HMS1 Probable transcription factor HMS1 in Saccharomyces cerevisiae

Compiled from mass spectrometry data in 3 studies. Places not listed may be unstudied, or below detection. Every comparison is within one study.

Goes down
• chromatin fraction of alpha-factor G1-arrested Saccharomyces cerevisiae cells | Zeocin vs untreated, in wild-type cells | 1.7x (n=3)

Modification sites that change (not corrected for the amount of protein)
• S218 phosphorylation (Q12398): Saccharomyces cerevisiae cells grown in synthetic dextrose complete medium | rapamycin for 1 h vs untreated, in npr1 deletion cells | 2.3x higher (n=3)
• S218 phosphorylation (Q12398): Saccharomyces cerevisiae wild-type cells grown in synthetic dextrose complete medium | nitrogen starvation vs exponential growth, wild type | 1.8x higher (n=6)